== DPYSL3 Dihydropyrimidinase like 3 in Sus scrofa ==

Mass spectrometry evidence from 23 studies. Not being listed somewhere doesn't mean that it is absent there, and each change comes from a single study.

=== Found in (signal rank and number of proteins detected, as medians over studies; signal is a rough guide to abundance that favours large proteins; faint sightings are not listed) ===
- caudate nucleus  no. 62 of 5100 (1 study)
- cerebral cortex  no. 71 of 4600 (1 study)
- endometrium  no. 78 of 5100 (1 study)
- airway leukocytes  no. 130 of 2400 (1 study)
- lung lower lobe  no. 160 of 3200 (1 study)
- lung upper lobe  no. 180 of 2900 (1 study)
- lung  no. 280 of 4200 (2 studies, 230 to 330)
- artery  no. 230 of 2100 (1 study)
- jejunum (Sus scrofa domesticus with Porcine epidemic diarrhea virus)  no. 200 of 1300 (1 study)
- heart left ventricle  no. 300 of 2400 (2 studies, 200 to 400)
- heart  no. 230 of 1400 (1 study)
- longissimus dorsi muscle  no. 450 of 5100 (1 study)
- breast  no. 320 of 2200 (1 study)
- jejunum  no. 250 of 1300 (1 study)
- vocal fold  no. 400 of 1600 (1 study)
- lung  no. 620 of 2800 (2 studies, 600 to 640)
- small intestine submucosa  no. 490 of 1300 (1 study)
- distal colon  no. 920 of 3200 (1 study)
- skeletal muscle  no. 1000 of 3000 (1 study)
- proximal colon  no. 1200 of 3500 (1 study)
- pancreas  no. 1600 of 6500 (2 studies, 1300 to 1900)
- duodenum  no. 1300 of 3500 (1 study)
- heart  no. 1100 of 2400 (1 study)
- cecum  no. 1500 of 3500 (1 study)
- stomach pylorus  no. 1500 of 3000 (1 study)
- pancreatic ductal organoids  no. 2900 of 8300 (1 study)
- jejunum  no. 2200 of 3500 (1 study)
- liver  no. 3900 of 5600 (1 study)

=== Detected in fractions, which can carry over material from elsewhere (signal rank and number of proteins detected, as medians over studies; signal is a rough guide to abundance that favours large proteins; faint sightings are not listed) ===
- stomach, decellularized extracellular matrix  no. 96 of 660 (1 study)
- heart, extracellular matrix  no. 91 of 530 (1 study)
- small intestine, decellularized extracellular matrix  no. 130 of 730 (1 study)
- breast, decellularized extracellular matrix  no. 270 of 1300 (1 study)
- artery, decellularized extracellular matrix  no. 410 of 2400 (1 study)

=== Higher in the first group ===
- Duchenne muscular dystrophy model (DMD exon 52 deletion) vs wild type, in skeletal muscle (tibialis cranialis) of 3.5-month-old pigs: 3.3× (n=3)

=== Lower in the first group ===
- 6 months vs 0 months old, large-body Lijiang pigs, in longissimus dorsi muscle of large-body Lijiang pigs: 2.9× (n=3)
- 6 months vs 0 months old, small-body Lijiang pigs, in longissimus dorsi muscle of small-body Lijiang pigs: 5.1× (n=3)